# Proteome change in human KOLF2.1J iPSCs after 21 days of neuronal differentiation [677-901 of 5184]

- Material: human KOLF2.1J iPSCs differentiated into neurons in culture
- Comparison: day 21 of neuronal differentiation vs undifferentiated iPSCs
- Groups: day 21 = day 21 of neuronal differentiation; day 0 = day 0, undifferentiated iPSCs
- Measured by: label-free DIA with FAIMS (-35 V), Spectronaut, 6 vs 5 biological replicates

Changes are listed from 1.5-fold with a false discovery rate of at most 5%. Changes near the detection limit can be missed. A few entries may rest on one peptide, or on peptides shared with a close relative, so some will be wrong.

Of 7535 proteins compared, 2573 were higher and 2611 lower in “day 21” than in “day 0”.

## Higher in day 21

| symbol | protein name | fold | q |
| --- | --- | --- | --- |
| SYT1 | Synaptotagmin-1 | 27× | 1e-12 |
| PPFIA3 | Liprin-alpha-3 | 27× | 1e-13 |
| RIPOR1 | Rho family-interacting cell polarization regulator 1 | 27× | 1e-09 |
| DNM1 | Dynamin-1 | 26× | 8e-14 |
| CPEB3 | Cytoplasmic polyadenylation element-binding protein 3 | 26× | 2e-07 |
| GNG2 | Guanine nucleotide-binding protein G(I)/G(S)/G(O) subunit gamma-2 | 26× | 3e-11 |
| NRG1 | Pro-neuregulin-1, membrane-bound isoform | 26× | 3e-09 |
| STXBP1 | Syntaxin-binding protein 1 | 25× | 2e-12 |
| KBTBD11 | Kelch repeat and BTB domain-containing protein 11 | 25× | 1e-10 |
| RAPH1 | Ras-associated and pleckstrin homology domains-containing protein 1 | 24× | 5e-13 |
| TJAP1 | Tight junction-associated protein 1 | 24× | 9e-09 |
| PPP3CC | Serine/threonine-protein phosphatase 2B catalytic subunit gamma isoform | 24× | 2e-10 |
| ANO8 | Anoctamin-8 | 23× | 3e-07 |
| THBS3 | Thrombospondin-3 | 23× | 0.007 |
| POLE2 | DNA polymerase epsilon subunit 2 | 23× | 4e-06 |
| PDE4B | 3',5'-cyclic-AMP phosphodiesterase 4B | 23× | 3e-09 |
| CASKIN1 | Caskin-1 | 23× | 4e-06 |
| GDI1 | Rab GDP dissociation inhibitor alpha | 23× | 2e-14 |
| FBLL1 | RNA 2'-O-methyltransferase FBLL1 | 22× | 5e-08 |
| EPB41L1 | Band 4.1-like protein 1 | 22× | 1e-07 |
| SIRT2 | NAD-dependent protein deacetylase sirtuin-2 | 22× | 6e-09 |
| GRM7 | Metabotropic glutamate receptor 7 | 22× | 4e-06 |
| HPCA | Neuron-specific calcium-binding protein hippocalcin | 22× | 6e-07 |
| ELAVL2 | ELAV-like protein 2 | 22× | 1e-15 |
| CD200 | OX-2 membrane glycoprotein | 22× | 9e-10 |
| ARHGAP27 | Rho GTPase-activating protein 27 | 21× | 1e-09 |
| SLC8A2 | Sodium/calcium exchanger 2 | 21× | 3e-09 |
| MAP1A | Microtubule-associated protein 1A | 21× | 2e-13 |
| GPRIN1 | G protein-regulated inducer of neurite outgrowth 1 | 21× | 3e-12 |
| KIF21B | Kinesin-like protein KIF21B | 21× | 1e-12 |
| EPB41L3 | Band 4.1-like protein 3 | 21× | 7e-15 |
| GSDME | Gasdermin-E | 21× | 3e-11 |
| RAB3A | Ras-related protein Rab-3A | 21× | 3e-14 |
| CADM3 | Cell adhesion molecule 3 | 21× | 3e-10 |
| TMOD1 | Tropomodulin-1 | 20× | 1e-07 |
| CCDC14 | Coiled-coil domain-containing protein 14 | 20× | 1e-11 |
| MAP1B | Microtubule-associated protein 1B | 20× | 2e-14 |
| MAP3K12 | Mitogen-activated protein kinase kinase kinase 12 | 20× | 7e-07 |
| CRMP1 | Dihydropyrimidinase-related protein 1 | 20× | 3e-15 |
| PRPH | Peripherin | 20× | 7e-10 |
| TSPAN18 | Tetraspanin-18 | 19× | 9e-10 |
| AKR1C2 | Aldo-keto reductase family 1 member C2 | 19× | 2e-06 |
| PGAP1 | GPI inositol-deacylase | 19× | 5e-09 |
| CLIP3 | CAP-Gly domain-containing linker protein 3 | 19× | 2e-07 |
| NACAD | NAC-alpha domain-containing protein 1 | 19× | 2e-10 |
| SDF4 | 45 kDa calcium-binding protein | 19× | 7e-11 |
| GSTM3 | Glutathione S-transferase Mu 3 | 19× | 5e-10 |
| STX12 | Syntaxin-12 | 19× | 2e-09 |
| EPHB1 | Ephrin type-B receptor 1 | 18× | 1e-13 |
| ITFG1 | T-cell immunomodulatory protein | 18× | 3e-10 |
| NRXN1 | Neurexin-1 | 18× | 4e-07 |
| TBC1D19 | TBC1 domain family member 19 | 18× | 0.005 |
| SYT11 | Synaptotagmin-11 | 18× | 5e-05 |
| TRIM2 | Tripartite motif-containing protein 2 | 18× | 1e-12 |
| PDZRN3 | E3 ubiquitin-protein ligase PDZRN3 | 18× | 3e-05 |
| DYNLT3 | Dynein light chain Tctex-type 3 | 18× | 3e-07 |
| PPM1E | Protein phosphatase 1E | 18× | 3e-13 |
| AKR1C1 | Aldo-keto reductase family 1 member C1 | 18× | 6e-12 |
| DLGAP3 | Disks large-associated protein 3 | 18× | 2e-08 |
| FBXL16 | F-box/LRR-repeat protein 16 | 17× | 2e-08 |
| PCBP3 | Poly(rC)-binding protein 3 | 17× | 7e-09 |
| PLXNA1 | Plexin-A1 | 17× | 1e-12 |
| SNX30 | Sorting nexin-30 | 17× | 2e-10 |
| HID1 | Protein HID1 | 17× | 3e-09 |
| ABCA3 | Phospholipid-transporting ATPase ABCA3 | 17× | 0.01 |
| TMEM198 | Transmembrane protein 198 | 17× | 2e-09 |
| CLIP2 | CAP-Gly domain-containing linker protein 2 | 17× | 3e-14 |
| INTU | Protein inturned | 17× | 3e-06 |
| DLL3 | Delta-like protein 3 | 17× | 4e-08 |
| CELSR3 | Cadherin EGF LAG seven-pass G-type receptor 3 | 16× | 4e-09 |
| MACROH2A2 | Core histone macro-H2A.2 | 16× | 3e-14 |
| GFOD1 | Glucose-fructose oxidoreductase domain-containing protein 1 | 16× | 3e-07 |
| CADM2 | Cell adhesion molecule 2 | 16× | 3e-10 |
| PCBP4 | Poly(rC)-binding protein 4 | 16× | 2e-13 |
| PAK5 | Serine/threonine-protein kinase PAK 5 | 16× | 0.01 |
| HECA | Headcase protein homolog | 16× | 0.009 |

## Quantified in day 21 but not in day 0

| gene | name | replicates detected |
| --- | --- | --- |
| RIN2 | Ras and Rab interactor 2 | 5/6 |
| LINGO2 | Leucine-rich repeat and immunoglobulin-like domain-containing nogo receptor-interacting protein 2 | 6/6 |
| CRPPA | D-ribitol-5-phosphate cytidylyltransferase | 6/6 |
| SLC6A17 | Sodium-dependent neutral amino acid transporter SLC6A17 | 5/6 |
| PNMA8C | Paraneoplastic antigen-like protein 8C | 6/6 |
| RNF157 | E3 ubiquitin ligase RNF157 | 6/6 |
| GPR155 | Lysosomal cholesterol signaling protein | 6/6 |
| NRSN2 | Neurensin-2 | 6/6 |
| ST3GAL5 | Lactosylceramide alpha-2,3-sialyltransferase | 6/6 |
| PCDH19 | Protocadherin-19 | 5/6 |
| KLHL14 | Kelch-like protein 14 | 6/6 |
| STRADB | STE20-related kinase adapter protein beta | 5/6 |
| INAFM1 | Putative transmembrane protein INAFM1 | 6/6 |
| GALR1 | Galanin receptor type 1 | 5/6 |
| RGN | Regucalcin | 5/6 |
| TMEM169 | Transmembrane protein 169 | 5/6 |
| RAB27B | Ras-related protein Rab-27B | 5/6 |
| CRYBA1 | Beta-crystallin A3 | 5/6 |
| GDNF | Glial cell line-derived neurotrophic factor | 5/6 |
| ZHX1 | Zinc fingers and homeoboxes protein 1 | 6/6 |
| AKAP6 | A-kinase anchor protein 6 | 6/6 |
| SPNS2 | Sphingosine-1-phosphate transporter SPNS2 | 5/6 |
| CCSER1 | Serine-rich coiled-coil domain-containing protein 1 | 6/6 |
| DNAJC27 | DnaJ homolog subfamily C member 27 | 5/6 |
| SHISA7 | Protein shisa-7 | 6/6 |

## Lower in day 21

| gene | protein name | fold | q |
| --- | --- | --- | --- |
| ZNHIT3 | Zinc finger HIT domain-containing protein 3 | 9.4× | 5e-11 |
| POLE3 | DNA polymerase epsilon subunit 3 | 9.4× | 9e-10 |
| SYAP1 | Synapse-associated protein 1 | 9.4× | 8e-07 |
| JADE1 | Protein Jade-1 | 9.4× | 3e-05 |
| LPP | Lipoma-preferred partner | 9.3× | 2e-11 |
| NFYB | Nuclear transcription factor Y subunit beta | 9.3× | 2e-10 |
| CDYL2 | Chromodomain Y-like protein 2 | 9.2× | 0.001 |
| LAMA1 | Laminin subunit alpha-1 | 9.2× | 0.002 |
| ALPL | Alkaline phosphatase, tissue-nonspecific isozyme | 9.2× | 1e-05 |
| EPB41L2 | Band 4.1-like protein 2 | 9.1× | 1e-10 |
| ESF1 | ESF1 homolog | 9.1× | 4e-06 |
| TIMELESS | Protein timeless homolog | 9.1× | 1e-06 |
| IQGAP2 | Ras GTPase-activating-like protein IQGAP2 | 8.8× | 3e-12 |
| LTBP1 | Latent-transforming growth factor beta-binding protein 1 | 8.8× | 0.001 |
| HAT1 | Histone acetyltransferase type B catalytic subunit | 8.8× | 1e-11 |
| L1RE1 | LINE-1 retrotransposable element ORF1 protein | 8.7× | 2e-05 |
| MCM10 | Protein MCM10 homolog | 8.7× | 1e-05 |
| TSR1 | Pre-rRNA-processing protein TSR1 homolog | 8.6× | 5e-11 |
| ARHGEF10 | Rho guanine nucleotide exchange factor 10 | 8.6× | 1e-06 |
| PUS7 | Pseudouridylate synthase 7 homolog | 8.6× | 2e-12 |
| NID2 | Nidogen-2 | 8.5× | 2e-05 |
| PUS7L | Pseudouridylate synthase PUS7L | 8.5× | 3e-11 |
| RAB43 | Ras-related protein Rab-43 | 8.5× | 7e-09 |
| MUC19 | Mucin-19 | 8.5× | 1e-06 |
| SAP30BP | SAP30-binding protein | 8.4× | 1e-05 |
| BUB1 | Mitotic checkpoint serine/threonine-protein kinase BUB1 | 8.4× | 0.03 |
| METTL16 | RNA N(6)-adenosine-methyltransferase METTL16 | 8.4× | 9e-11 |
| PLEKHG3 | Pleckstrin homology domain-containing family G member 3 | 8.3× | 5e-08 |
| MCMBP | Mini-chromosome maintenance complex-binding protein | 8.3× | 1e-10 |
| HAUS6 | HAUS augmin-like complex subunit 6 | 8.2× | 1e-08 |
| PABPN1 | Polyadenylate-binding protein 2 | 8.2× | 0.0003 |
| TPST2 | Protein-tyrosine sulfotransferase 2 | 8.2× | 5e-06 |
| SPOUT1 | 28S rRNA (uridine-N(3))-methyltransferase | 8.2× | 3e-07 |
| RPAP2 | Putative RNA polymerase II subunit B1 CTD phosphatase RPAP2 | 8.2× | 6e-07 |
| EZR | Ezrin | 8.2× | 2e-12 |
| FYCO1 | FYVE and coiled-coil domain-containing protein 1 | 8.1× | 0.03 |
| TRHDE | Thyrotropin-releasing hormone-degrading ectoenzyme | 8.1× | 1e-07 |
| NOPCHAP1 | NOP protein chaperone 1 | 8× | 8e-11 |
| MYSM1 | Deubiquitinase MYSM1 | 8× | 2e-07 |
| MITD1 | MIT domain-containing protein 1 | 8× | 3e-06 |
| UTP14A | U3 small nucleolar RNA-associated protein 14 homolog A | 7.9× | 1e-10 |
| VCAN | Versican core protein | 7.9× | 5e-09 |
| HLA-C | HLA class I histocompatibility antigen, C alpha chain | 7.9× | 4e-06 |
| DDX21 | Nucleolar RNA helicase 2 | 7.8× | 3e-12 |
| AGTRAP | Type-1 angiotensin II receptor-associated protein | 7.8× | 2e-08 |
| CHTF18 | Chromosome transmission fidelity protein 18 homolog | 7.8× | 1e-11 |
| LMCD1 | LIM and cysteine-rich domains protein 1 | 7.8× | 3e-07 |
| PLCB3 | 1-phosphatidylinositol 4,5-bisphosphate phosphodiesterase beta-3 | 7.7× | 1e-11 |
| TRMT13 | tRNA:m(4)X modification enzyme TRM13 homolog | 7.7× | 1e-05 |
| MYO1E | Unconventional myosin-Ie | 7.6× | 0.0005 |
| AKR1C3 | Aldo-keto reductase family 1 member C3 | 7.6× | 0.0003 |
| ZNF281 | Zinc finger protein 281 | 7.5× | 8e-10 |
| RAVER1 | Ribonucleoprotein PTB-binding 1 | 7.5× | 2e-06 |
| PPIE | Peptidyl-prolyl cis-trans isomerase E | 7.5× | 7e-07 |
| FAM83F | Protein FAM83F | 7.5× | 3e-06 |
| MEX3C | RNA-binding E3 ubiquitin-protein ligase MEX3C | 7.4× | 7e-08 |
| ING5/ING4 | Inhibitor of growth protein 5 | 7.4× | 3e-05 |
| C8orf88 | Uncharacterized protein C8orf88 | 7.3× | 2e-06 |
| WRAP53 | Telomerase Cajal body protein 1 | 7.3× | 5e-11 |
| PDLIM1 | PDZ and LIM domain protein 1 | 7.3× | 7e-08 |
| KIF15 | Kinesin-like protein KIF15 | 7.2× | 2e-07 |
| UNC45B | Protein unc-45 homolog B | 7.2× | 0.002 |
| MTA3 | Metastasis-associated protein MTA3 | 7.2× | 3e-11 |
| TMCO6 | Transmembrane and coiled-coil domain-containing protein 6 | 7.2× | 6e-06 |
| ZNF121 | Zinc finger protein 121 | 7.2× | 5e-06 |
| NSL1 | Kinetochore-associated protein NSL1 homolog | 7.2× | 0.0001 |
| FGFR2 | Fibroblast growth factor receptor 2 | 7.2× | 2e-10 |
| BRWD1 | Bromodomain and WD repeat-containing protein 1 | 7.1× | 0.002 |
| DNMT1 | DNA (cytosine-5)-methyltransferase 1 | 7.1× | 6e-12 |
| PUM3 | Pumilio homolog 3 | 7.1× | 7e-07 |
| CTDSPL2 | CTD small phosphatase-like protein 2 | 7.1× | 7e-08 |
| RFC1 | Replication factor C subunit 1 | 7.1× | 1e-10 |
| GPKOW | G-patch domain and KOW motifs-containing protein | 7× | 0.0003 |
| TPRN | Taperin | 7× | 5e-05 |
| PTGIS | Prostacyclin synthase | 7× | 1e-09 |

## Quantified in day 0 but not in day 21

| gene name | name | replicates detected |
| --- | --- | --- |
| ANTXR1 | Anthrax toxin receptor 1 | 5/5 |
| PALS1 | Protein PALS1 | 5/5 |
| SLC7A2 | Cationic amino acid transporter 2 | 5/5 |
| CCDC77 | Coiled-coil domain-containing protein 77 | 5/5 |
| PLCG2 | 1-phosphatidylinositol 4,5-bisphosphate phosphodiesterase gamma-2 | 5/5 |
| LEFTY2/LEFTY1 | Left-right determination factor 2 | 5/5 |
| MAML1 | Mastermind-like protein 1 | 5/5 |
| TFAP4 | Transcription factor AP-4 | 5/5 |
| LENG1 | Leukocyte receptor cluster member 1 | 5/5 |
| SAPCD2 | Suppressor APC domain-containing protein 2 | 5/5 |
| RBM23 | Probable RNA-binding protein 23 | 5/5 |
| TMEM131L | Transmembrane protein 131-like | 5/5 |
| ARHGAP18 | Rho GTPase-activating protein 18 | 5/5 |
| IRF6 | Interferon regulatory factor 6 | 5/5 |
| USP36 | Ubiquitin carboxyl-terminal hydrolase 36 | 5/5 |
| ZFP36L2 | mRNA decay activator protein ZFP36L2 | 5/5 |
| RBMS2 | RNA-binding motif, single-stranded-interacting protein 2 | 5/5 |
| ALKBH7 | Alpha-ketoglutarate-dependent dioxygenase alkB homolog 7, mitochondrial | 5/5 |
| CDC25C | M-phase inducer phosphatase 3 | 5/5 |
| LOXL4 | Lysyl oxidase homolog 4 | 4/5 |
| SPARC | SPARC | 5/5 |
| RAD51 | DNA repair protein RAD51 homolog 1 | 5/5 |
| SNAP23 | Synaptosomal-associated protein 23 | 5/5 |
| CENPK | Centromere protein K | 5/5 |
| CDC7 | Cell division cycle 7-related protein kinase | 5/5 |
| ELK1 | ETS domain-containing protein Elk-1 | 5/5 |
| GPR143 | G-protein coupled receptor 143 | 5/5 |
| ARHGEF19 | Rho guanine nucleotide exchange factor 19 | 5/5 |
| CPNE8 | Copine-8 | 5/5 |
| ZNF511 | Zinc finger protein 511 | 5/5 |
| STAP2 | Signal-transducing adaptor protein 2 | 5/5 |
| ZNF507 | Zinc finger protein 507 | 5/5 |
| TRIM5 | Tripartite motif-containing protein 5 | 5/5 |
| LAGE3 | EKC/KEOPS complex subunit LAGE3 | 5/5 |
| EURL | Protein EURL homolog | 5/5 |
| LRP4 | Low-density lipoprotein receptor-related protein 4 | 5/5 |
| CHRAC1 | Chromatin accessibility complex protein 1 | 5/5 |
| GRHL2 | Grainyhead-like protein 2 homolog | 5/5 |
| B3GNT2 | N-acetyllactosaminide beta-1,3-N-acetylglucosaminyltransferase 2 | 5/5 |
| LGALS1 | Galectin-1 | 5/5 |
| TRIML2 | Probable E3 ubiquitin-protein ligase TRIML2 | 5/5 |
| STON1 | Stonin-1 | 5/5 |
| ETV3 | ETS translocation variant 3 | 5/5 |
| NBEAL2 | Neurobeachin-like protein 2 | 5/5 |
| ESCO2 | N-acetyltransferase ESCO2 | 5/5 |
| PKNOX1 | Homeobox protein PKNOX1 | 5/5 |
| ADPRH | ADP-ribosylhydrolase ARH1 | 5/5 |
| FOXO4 | Forkhead box protein O4 | 5/5 |
| DSC2 | Desmocollin-2 | 5/5 |